**Homo sapiens A8KA16 (Coiled-coil domain-containing protein 80)**

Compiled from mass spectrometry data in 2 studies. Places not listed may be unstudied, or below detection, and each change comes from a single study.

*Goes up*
- severe calcific aortic stenosis vs non-stenotic controls [aortic valve tissue from human patients]: 2.6-fold (n=9)

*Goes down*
- HSV-1 infection 36 h vs 0 h [human gingival fibroblasts cultured in vitro]: 1.6-fold (n=3)
- HSV-1 infection 72 h vs 0 h [human gingival fibroblasts cultured in vitro]: 1.9-fold (n=3)